## Liver metabolites in mice after 12 weeks of a choline-deficient high-fat diet versus chow

After twelve weeks on a choline-deficient, L-amino acid-defined high-fat diet (0.1% methionine), male C57BL/6J mice develop steatohepatitis with established fibrosis. Their livers were compared with those of age-matched mice on standard chow. Polar metabolites were measured by untargeted GC-MS after derivatization.

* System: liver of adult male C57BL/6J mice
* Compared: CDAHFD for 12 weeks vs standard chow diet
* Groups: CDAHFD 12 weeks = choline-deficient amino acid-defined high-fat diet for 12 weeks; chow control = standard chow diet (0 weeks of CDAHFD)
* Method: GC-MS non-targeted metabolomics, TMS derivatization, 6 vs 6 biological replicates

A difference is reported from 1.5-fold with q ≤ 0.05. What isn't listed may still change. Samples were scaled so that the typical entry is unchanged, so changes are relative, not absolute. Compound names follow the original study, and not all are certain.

Of 106 compounds tested, 17 were higher and 15 lower in “CDAHFD 12 weeks” than in “chow control”.

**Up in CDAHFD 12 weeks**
{"molecule": "N-Acetylaspartic acid", "factor": "16-fold", "same direction in": "6/6"}
{"molecule": "Fructose 6-phosphate", "factor": "13-fold", "same direction in": "6/6"}
{"molecule": "Maltotriose", "factor": "6.1-fold", "same direction in": "6/6"}
{"molecule": "Creatinine", "factor": "4-fold", "same direction in": "6/6"}
{"molecule": "Fructose", "factor": "3.7-fold", "same direction in": "6/6"}
{"molecule": "Maltose", "factor": "3.5-fold", "same direction in": "6/6"}
{"molecule": "Tryptamine", "factor": "3-fold", "same direction in": "6/6"}
{"molecule": "Cysteinesulfinic acid", "factor": "2.8-fold", "same direction in": "6/6"}
{"molecule": "Phosphoethanolamine", "factor": "2.7-fold", "same direction in": "6/6"}
{"molecule": "Ribulose 5-phosphate or Xylulose 5-phosphate", "factor": "2.6-fold", "same direction in": "6/6"}
{"molecule": "Tagatose", "factor": "2.6-fold", "same direction in": "6/6"}
{"molecule": "Aspartic acid", "factor": "2.3-fold", "same direction in": "6/6"}
{"molecule": "Glutamic acid", "factor": "2-fold", "same direction in": "6/6"}
{"molecule": "Maltotetraose", "factor": "1.9-fold", "same direction in": "6/6"}
{"molecule": "Fumaric acid", "factor": "1.7-fold", "same direction in": "6/6"}
{"molecule": "Malic acid", "factor": "1.6-fold", "same direction in": "6/6"}
{"molecule": "myo-Inositol", "factor": "1.6-fold", "same direction in": "6/6"}

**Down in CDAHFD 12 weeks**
{"name": "Inosine", "factor": "6.6-fold", "same direction in": "6/6"}
{"name": "Serotonin", "factor": "5.8-fold", "same direction in": "6/6"}
{"name": "Xanthosine", "factor": "4.1-fold", "same direction in": "6/6"}
{"name": "Hypoxanthine", "factor": "3.9-fold", "same direction in": "6/6"}
{"name": "beta-Alanine", "factor": "3.4-fold", "same direction in": "6/6"}
{"name": "Xanthine", "factor": "3.3-fold", "same direction in": "6/6"}
{"name": "Gluconic acid", "factor": "3.1-fold", "same direction in": "6/6"}
{"name": "Nicotinamide", "factor": "2.6-fold", "same direction in": "6/6"}
{"name": "Glucuronic acid", "factor": "2.5-fold", "same direction in": "6/6"}
{"name": "Xylitol", "factor": "2.3-fold", "same direction in": "6/6"}
{"name": "Ribose", "factor": "2.2-fold", "same direction in": "6/6"}
{"name": "Palmitic acid", "factor": "2.1-fold", "same direction in": "6/6"}
{"name": "Arabinose 5-phosphate", "factor": "2-fold", "same direction in": "6/6"}
{"name": "Pantothenic acid", "factor": "1.9-fold", "same direction in": "6/6"}
{"name": "Adenosine", "factor": "1.8-fold", "same direction in": "6/6"}

Serotonin falls 5.8-fold while tryptamine rises 3-fold. As at earlier times, N-acetylaspartic acid, fructose 6-phosphate and ribulose/xylulose 5-phosphate are higher and purine nucleosides and bases are lower. Fibrosis, immune-cell influx and the different composition of the control chow may all contribute to these differences.